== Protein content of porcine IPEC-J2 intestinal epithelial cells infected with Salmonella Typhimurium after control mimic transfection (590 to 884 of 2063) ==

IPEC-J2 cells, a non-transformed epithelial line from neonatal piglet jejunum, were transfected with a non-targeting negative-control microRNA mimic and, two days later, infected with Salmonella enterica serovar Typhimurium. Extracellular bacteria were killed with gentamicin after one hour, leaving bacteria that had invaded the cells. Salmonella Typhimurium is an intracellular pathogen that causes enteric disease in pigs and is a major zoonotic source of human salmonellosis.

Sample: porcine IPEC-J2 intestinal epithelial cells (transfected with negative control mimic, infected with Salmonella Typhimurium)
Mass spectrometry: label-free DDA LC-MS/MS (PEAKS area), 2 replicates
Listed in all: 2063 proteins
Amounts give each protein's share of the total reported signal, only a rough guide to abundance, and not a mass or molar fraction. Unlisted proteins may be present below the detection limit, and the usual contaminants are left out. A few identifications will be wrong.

Gene,Description,Abundance (%),Detected in
SARNP,SAP domain-containing ribonucleoprotein,0.018,2/2
EHD1,EH domain containing 1,0.018,2/2
SEC31A,SEC31 homolog A COPII coat complex component,0.018,2/2
CRAT,Carnitine O-acetyltransferase,0.018,2/2
PDHA1,"Pyruvate dehydrogenase E1 component subunit alpha, somatic form, mitochondrial",0.018,2/2
SLC25A5,ADP/ATP translocase,0.018,2/2
SEC22B,SEC22 vesicle-trafficking protein homolog B,0.018,2/2
SDCBP2,Syndecan binding protein 2,0.018,2/2
ATL3,Atlastin GTPase 3,0.018,2/2
TMED10,Transmembrane emp24 domain-containing protein 10,0.018,2/2
LOC100519675,60S ribosomal protein L35a,0.018,2/2
RPS23,40S ribosomal protein S23,0.018,2/2
FARSB,Phenylalanyl-tRNA synthetase beta subunit,0.018,2/2
IDH3B,Isocitrate dehydrogenase,0.017,2/2
ARPC4,Actin-related protein 2/3 complex subunit 4,0.017,2/2
EIF3J,Eukaryotic translation initiation factor 3 subunit J,0.017,2/2
RAB11A,Ras-related protein Rab-11A,0.017,2/2
GFM1,Elongation factor G mitochondrial,0.017,2/2
HSPH1,Heat shock 110 kDa protein,0.017,2/2
PTPN11,Tyrosine-protein phosphatase non-receptor type,0.017,2/2
HADHB,Uncharacterized protein,0.017,2/2
AIP,AH receptor-interacting protein,0.017,2/2
RPS24,40S ribosomal protein S24,0.017,2/2
EIF5B,Eukaryotic translation initiation factor 5B,0.017,2/2
ERP29,Endoplasmic reticulum resident protein 29,0.017,2/2
NDUFB10,Complex I-PDSW,0.017,2/2
LRRFIP1,Uncharacterized protein,0.017,2/2
OLA1,Obg-like ATPase 1,0.017,2/2
TPP2,Tripeptidyl-peptidase 2,0.017,2/2
RBBP4,RB binding protein 4 chromatin remodeling factor,0.016,2/2
DAZAP1,Uncharacterized protein,0.016,2/2
RANBP1,RAN binding protein 1,0.016,2/2
LAMP1,Lysosomal associated membrane protein 1,0.016,2/2
SWAP70,Switching B cell complex subunit SWAP70,0.016,2/2
PACSIN2,Protein kinase C and casein kinase substrate in neurons 2,0.016,2/2
TOMM70,Mitochondrial import receptor subunit TOM70,0.016,2/2
PSME1,Proteasome activator complex subunit 1,0.016,2/2
EWSR1,EWS RNA binding protein 1,0.016,2/2
COX5A,Cytochrome c oxidase polypeptide Va,0.016,2/2
OAT,Ornithine--oxo-acid aminotransferase,0.016,2/2
SPR,Sepiapterin reductase,0.016,2/2
GLO1,Lactoylglutathione lyase,0.016,2/2
SRM,Spermidine synthase,0.016,2/2
EIF4A3,Eukaryotic initiation factor 4A-III,0.016,2/2
VWA5A,von Willebrand factor A domain containing 5A,0.016,2/2
CRIP2,Uncharacterized protein,0.016,2/2
CYCS,Cytochrome c,0.016,2/2
TOMM40,Translocase of outer mitochondrial membrane 40,0.016,2/2
DCPS,m7GpppX diphosphatase,0.016,2/2
GALK1,Galactokinase 1,0.016,2/2
HMGB3,High mobility group protein B3 isoform b,0.016,2/2
H2AX,Histone H2A,0.016,2/2
PPM1G,Protein phosphatase 1G,0.016,2/2
ARL6IP5,PRA1 family protein 3,0.015,2/2
CPNE3,Copine 3,0.015,2/2
XRN2,5'-3' exoribonuclease,0.015,2/2
SRPRB,Signal recognition particle receptor subunit beta,0.015,2/2
BZW1,Basic leucine zipper and W2 domain-containing protein 1,0.015,2/2
API5,Apoptosis inhibitor 5,0.015,2/2
RASA1,RAS p21 protein activator 1,0.015,2/2
RBBP7,RB binding protein 7 chromatin remodeling factor,0.015,2/2
SUPT16H,FACT complex subunit,0.015,2/2
TMEM19,Ras-related protein Rab-21,0.015,2/2
REEP5,Receptor expression-enhancing protein,0.015,2/2
RALY,RALY heterogeneous nuclear ribonucleoprotein,0.015,2/2
HNRNPA0,Uncharacterized protein,0.015,2/2
VGF,VGF nerve growth factor inducible,0.015,2/2
LOX,Lysyl oxidase homolog,0.015,2/2
CTSC,Cathepsin C,0.015,2/2
CNDP2,Carnosine dipeptidase 2,0.015,2/2
PTGES,Glutathione transferase,0.015,2/2
CLTA,Clathrin light chain,0.015,2/2
RAB5C,RAB5C member RAS oncogene family,0.015,2/2
PSMD13,26S proteasome non-ATPase regulatory subunit 13,0.015,2/2
CBX3,Chromobox protein homolog 3 isoform X1,0.015,2/2
SNRPD3,Small nuclear ribonucleoprotein Sm D3,0.014,2/2
ERLIN2,ER lipid raft associated 2,0.014,2/2
AFDN,Afadin adherens junction formation factor,0.014,2/2
PRSS8,Serine protease 8,0.014,2/2
SLC25A11,Mitochondrial 2-oxoglutarate/malate carrier protein isoform 1,0.014,2/2
PITPNB,Uncharacterized protein,0.014,2/2
SLC3A2,Solute carrier family 3 member 2,0.014,2/2
EIF3F,Eukaryotic translation initiation factor 3 subunit F,0.014,2/2
VASP,Vasodilator-stimulated phosphoprotein,0.014,2/2
AP1B1,AP complex subunit beta,0.014,2/2
PTBP3,Polypyrimidine tract binding protein 3,0.014,2/2
IPO5,Importin 5,0.014,2/2
ISOC1,Isochorismatase domain containing 1,0.014,2/2
CAT,Catalase,0.014,2/2
LARP1,La ribonucleoprotein 1 translational regulator,0.014,2/2
TOMM22,Mitochondrial import receptor subunit TOM22 homolog,0.014,2/2
SEC13,GATOR complex protein SEC13,0.014,2/2
RTN3,Reticulon,0.014,2/2
BUB3,BUB3 mitotic checkpoint protein,0.014,2/2
IMPA1,Inositol-1-monophosphatase,0.014,2/2
PEPD,Peptidase D,0.014,2/2
EIF3H,Eukaryotic translation initiation factor 3 subunit H,0.014,2/2
LOC100626015,Nodal modulator 1,0.014,2/2
EIF3G,Eukaryotic translation initiation factor 3 subunit G,0.014,2/2
PABPN1,Poly(A)-binding protein nuclear 1,0.014,2/2
SOD2,Superoxide dismutase,0.014,2/2
CAD,Aspartate carbamoyltransferase,0.014,2/2
CSNK2B,Casein kinase II subunit beta,0.014,2/2
LTA4H,Leukotriene A(4) hydrolase,0.014,2/2
MARCKS,Myristoylated alanine rich protein kinase C substrate,0.014,2/2
DDAH1,Dimethylargininase,0.013,2/2
UQCRFS1,Rieske domain-containing protein,0.013,2/2
NDUFS3,Complex I-30kD,0.013,2/2
PPP1CB,Serine/threonine-protein phosphatase,0.013,2/2
CD44,CD44 antigen,0.013,2/2
U2AF1,Splicing factor U2AF 35 kDa subunit,0.013,2/2
FAU,Small ribosomal subunit protein eS30,0.013,2/2
CD63,Tetraspanin,0.013,2/2
SEPTIN8,Septin-8,0.013,2/2
GNB2,G protein subunit beta 2,0.013,2/2
CAVIN1,Caveolae associated protein 1,0.013,2/2
EGFR,Receptor protein-tyrosine kinase,0.013,2/2
PSMD11,Proteasome 26S subunit non-ATPase 11,0.012,2/2
DDX46,RNA helicase,0.012,2/2
PLP2,MARVEL domain-containing protein,0.012,2/2
FUBP1,Far upstream element binding protein 1,0.012,2/2
PSMD14,26S proteasome regulatory subunit RPN11,0.012,2/2
PRMT5,Protein arginine N-methyltransferase 5,0.012,2/2
TMEM109,Transmembrane protein 109,0.012,2/2
SAMD9,SAM domain-containing protein,0.012,2/2
PRDX2,Peroxiredoxin-2,0.012,2/2
TFRC,Transferrin receptor protein 1,0.012,2/2
HARS1,Histidine--tRNA ligase cytoplasmic,0.012,2/2
ATP5ME,ATP synthase membrane subunit e,0.012,2/2
SNRPE,Small nuclear ribonucleoprotein E,0.012,2/2
PCMT1,Protein-L-isoaspartate(D-aspartate) O-methyltransferase,0.012,2/2
PALM2AKAP2,AKAP2_C domain-containing protein,0.012,2/2
CYP51A1,Lanosterol 14-alpha demethylase,0.012,2/2
ATP6V1E1,Uncharacterized protein,0.012,2/2
PRDX4,Peroxiredoxin-4,0.012,2/2
SRRT,Arsenite-resistance protein 2,0.012,2/2
AKR1A1,Aldo-keto reductase family 1 member A1,0.012,2/2
COL17A1,Collagen type XVII alpha 1 chain,0.012,2/2
PYCR3,Pyrroline-5-carboxylate reductase,0.012,2/2
SLC25A12,Solute carrier family 25 member 12,0.012,2/2
SEPTIN11,Septin,0.012,2/2
GOLT1B,Golgi transport 1B,0.012,2/2
MT-CO2,Cytochrome c oxidase subunit 2,0.012,2/2
EIF5,Eukaryotic translation initiation factor 5,0.012,2/2
NOP2,SAM_MT_RSMB_NOP domain-containing protein,0.012,2/2
CERT1,Ceramide transfer protein,0.012,2/2
ACSF2,Acyl-CoA synthetase family member 2,0.012,2/2
DUS3L,tRNA-dihydrouridine(47) synthase,0.012,2/2
CHCHD3,MICOS complex subunit MIC19 isoform 2,0.012,2/2
GNB1,G protein subunit beta 1,0.012,2/2
NDUFV2,NADH dehydrogenase [ubiquinone] flavoprotein 2 mitochondrial,0.012,2/2
CAPRIN1,Cell cycle associated protein 1,0.011,2/2
MTDH,Metadherin,0.011,2/2
HNRNPH2,Heterogeneous nuclear ribonucleoprotein H2,0.011,2/2
PKP2,Plakophilin 2,0.011,2/2
UBAP2L,Ubiquitin associated protein 2 like,0.011,2/2
PALLD,Palladin isoform X1,0.011,2/2
AP3B1,AP-3 complex subunit beta,0.011,2/2
FERMT1,Fermitin family member 1,0.011,2/2
MOGS,Mannosyl-oligosaccharide glucosidase,0.011,2/2
PYGL,Alpha-1 4 glucan phosphorylase,0.011,2/2
MGMT,6-O-methylguanine-DNA methyltransferase,0.011,2/2
G3BP2,G3BP stress granule assembly factor 2,0.011,2/2
PKP3,Plakophilin 3,0.011,2/2
NAPA,NSF attachment protein alpha,0.011,2/2
GORASP2,Golgi reassembly stacking protein 2,0.011,2/2
CPSF6,Cleavage and polyadenylation specificity factor subunit 6,0.011,2/2
PPA1,Inorganic diphosphatase,0.011,2/2
THRAP3,Thyroid hormone receptor associated protein 3,0.011,2/2
SEL1L,SEL1L adaptor subunit of ERAD E3 ubiquitin ligase,0.011,2/2
EIF1AY,Eukaryotic translation initiation factor 4C,0.011,2/2
CDK6,Cyclin-dependent kinase 6,0.011,2/2
ETFB,Electron transfer flavoprotein subunit beta,0.011,2/2
MAP1B,Microtubule associated protein 1B,0.011,2/2
OSBP,Oxysterol-binding protein,0.011,2/2
EEA1,Uncharacterized protein,0.011,2/2
NCKAP1,NCK associated protein 1,0.011,2/2
SNRPD2,Small nuclear ribonucleoprotein Sm D2,0.011,2/2
SFXN1,Sideroflexin-1,0.011,2/2
UBE2D3,Ubiquitin-conjugating enzyme E2 D3 isoform 1,0.011,2/2
ZFP36L1,ZFP36 ring finger protein like 1,0.011,2/2
TMOD3,Tropomodulin 3,0.011,2/2
SNRNP70,U1 small nuclear ribonucleoprotein 70 kDa,0.011,2/2
HIST1H3E,Histone H3,0.011,2/2
TARDBP,TAR DNA-binding protein 43,0.011,2/2
PSMD6,26S proteasome non-ATPase regulatory subunit 6,0.01,2/2
FKBP11,Peptidylprolyl isomerase,0.01,2/2
CSDE1,Cold shock domain containing E1,0.01,2/2
A0A287ARG2,UBC core domain-containing protein,0.01,2/2
PMPCB,Mitochondrial-processing peptidase subunit beta,0.01,2/2
PRPF8,Pre-mRNA processing factor 8,0.01,2/2
SERPINB5,Serpin B5,0.01,2/2
CYRIB,CYFIP related Rac1 interactor B,0.01,2/2
H2AZ2,Histone H2A,0.01,2/2
AGPS,Alkylglycerone-phosphate synthase,0.01,2/2
EVPL,Envoplakin,0.01,2/2
EIF2S2,Eukaryotic translation initiation factor 2 subunit beta,0.01,2/2
GPRC5C,G protein-coupled receptor class C group 5 member C,0.01,2/2
SLC2A1,"Solute carrier family 2, facilitated glucose transporter member 1",0.01,2/2
ACTBL2,Actin beta like 2,0.01,2/2
PSMD7,Proteasome 26S subunit non-ATPase 7,0.01,2/2
BCL2L13,BCL2 like 13,0.01,2/2
ATP5MF,"ATP synthase F(0) complex subunit f, mitochondrial",0.01,2/2
STT3A,Dolichyl-diphosphooligosaccharide--protein glycotransferase,0.01,2/2
EEF1E1,Eukaryotic translation elongation factor 1 epsilon-1 isoform 1,0.01,2/2
JPT1,Jupiter microtubule associated homolog 1,0.01,2/2
AIFM1,Apoptosis inducing factor mitochondria associated 1,0.01,2/2
CD47,Integrin-associated protein,0.0099,2/2
KHDRBS1,KH RNA binding domain containing signal transduction associated 1,0.0099,2/2
EIF3E,Eukaryotic translation initiation factor 3 subunit E,0.0099,2/2
PDLIM7,PDZ and LIM domain 7,0.0099,2/2
RPS27,40S ribosomal protein S27,0.0098,2/2
DBN1,Drebrin 1,0.0098,2/2
PTPN12,Tyrosine-protein phosphatase non-receptor type 12,0.0098,2/2
DNM3,Dynamin GTPase,0.0097,2/2
ACADS,Short-chain-specific acyl-CoA dehydrogenase mitochondrial,0.0097,2/2
ABI1,Abl interactor 1,0.0097,1/2
PITRM1,Pitrilysin metalloproteinase 1,0.0096,2/2
TM9SF3,Transmembrane 9 superfamily member,0.0095,2/2
CYFIP2,Cytoplasmic FMR1-interacting protein,0.0095,2/2
TYMS,Thymidylate synthase,0.0094,2/2
AKR7A2,Aflatoxin B1 aldehyde reductase member 4,0.0094,2/2
PSME2,Proteasome activator complex subunit 2,0.0094,2/2
CHMP4B,Uncharacterized protein,0.0093,2/2
RPL36A,Large ribosomal subunit protein eL42,0.0093,2/2
CASP3,Caspase-3,0.0093,2/2
ACTR2,Actin related protein 2,0.0093,2/2
USP14,Ubiquitin carboxyl-terminal hydrolase,0.0093,2/2
HMBS,Hydroxymethylbilane synthase,0.0093,2/2
SSRP1,FACT complex subunit SSRP1,0.0092,2/2
MYH10,Myosin motor domain-containing protein,0.0092,2/2
STIM1,Stromal interaction molecule 1,0.0092,2/2
BAG2,BAG cochaperone 2,0.0091,2/2
RPS28,Small ribosomal subunit protein eS28,0.009,2/2
METTL26,Methyltransferase like 26,0.009,2/2
PCNP,PEST proteolytic signal-containing nuclear protein,0.009,2/2
LOC110259265,Uncharacterized protein,0.009,2/2
SH3GL1,SH3 domain containing GRB2 like 1 endophilin A2,0.009,2/2
CPOX,Coproporphyrinogen oxidase,0.009,2/2
SCFD1,Sec1 family domain containing 1,0.009,2/2
SPCS2,Microsomal signal peptidase 25 kDa subunit,0.0089,2/2
RHOG,Ras homolog family member G,0.0089,2/2
DHFR,Dihydrofolate reductase,0.0089,2/2
PTRH2,Aminoacyl-tRNA hydrolase,0.0089,2/2
SMARCC1,SWI/SNF related matrix associated actin dependent regulator of chromatin subfamily c member 1,0.0087,2/2
HPRT1,Hypoxanthine-guanine phosphoribosyltransferase,0.0087,2/2
HNRNPH3,Heterogeneous nuclear ribonucleoprotein H3,0.0087,2/2
UBE2I,UBC core domain-containing protein,0.0087,2/2
DYNC1I2,Dynein cytoplasmic 1 intermediate chain 2,0.0087,2/2
RPL18A,60S ribosomal protein L18a,0.0087,2/2
FKBP3,Peptidylprolyl isomerase,0.0087,2/2
HM13,Histocompatibility minor 13,0.0087,2/2
CMPK1,UMP-CMP kinase,0.0087,2/2
EIF3K,Eukaryotic translation initiation factor 3 subunit K,0.0087,2/2
PFKFB2,6-phosphofructo-2-kinase,0.0086,2/2
APOOL,MICOS complex subunit,0.0086,2/2
TOP1,DNA topoisomerase I,0.0085,2/2
CTNNB1,Catenin beta 1,0.0085,2/2
BAIAP2L1,BAR/IMD domain containing adaptor protein 2 like 1,0.0085,2/2
BAIAP2,Brain-specific angiogenesis inhibitor 1-associated protein 2,0.0085,2/2
PSMD5,26S proteasome non-ATPase regulatory subunit 5,0.0085,2/2
UBE2L3,Ubiquitin-conjugating enzyme E2L 3,0.0085,2/2
ERP44,Endoplasmic reticulum protein 44,0.0085,2/2
DRG1,Developmentally-regulated GTP-binding protein 1,0.0084,2/2
CRKL,CRK like proto-oncogene adaptor protein,0.0084,2/2
NAMPT,Nicotinamide phosphoribosyltransferase,0.0084,2/2
CYB5B,Cytochrome b5 type B,0.0084,2/2
LYPLA1,Lysophospholipase 1,0.0083,2/2
PYCR1,Pyrroline-5-carboxylate reductase,0.0083,2/2
ALDH7A1,Aldehyde dehydrogenase (NAD(+)),0.0083,2/2
AMH,Muellerian-inhibiting factor,0.0082,2/2
EIF4E,Eukaryotic translation initiation factor 4E,0.0082,2/2
TACSTD2,Tumor-associated calcium signal transducer 2,0.0082,2/2
COPS8,COP9 signalosome complex subunit 8,0.0082,2/2
PPME1,Protein phosphatase methylesterase 1,0.0081,2/2
GLB1,Beta-galactosidase,0.0081,2/2
ECI2,Enoyl-CoA delta isomerase 2,0.0081,2/2
GRHPR,Glyoxylate and hydroxypyruvate reductase,0.0081,2/2
TXNDC12,Thioredoxin domain-containing protein 12,0.008,2/2
EMD,Emerin,0.008,2/2
SEC24A,Protein transport protein Sec24A isoform 1,0.008,2/2
CFL2,Cofilin-2,0.008,2/2
RNPEP,Aminopeptidase B isoform a,0.008,2/2
CCDC47,Coiled-coil domain-containing protein 47,0.008,2/2
GDI1,Rab GDP dissociation inhibitor,0.008,2/2
RPS21,Small ribosomal subunit protein eS21,0.0079,2/2
MATR3,Uncharacterized protein,0.0079,2/2
KTN1,Kinectin 1,0.0078,2/2
NPLOC4,NPL4 homolog ubiquitin recognition factor,0.0078,2/2
TCOF1,Treacle ribosome biogenesis factor 1,0.0078,2/2
MAP2K2,Protein kinase domain-containing protein,0.0077,2/2
NDUFA9,NADH:ubiquinone oxidoreductase subunit A9,0.0077,2/2
TCEA1,Transcription elongation factor A1,0.0077,2/2
RPL37A,Ribosomal protein L37a,0.0077,2/2
MYH14,Myosin heavy chain 14,0.0077,2/2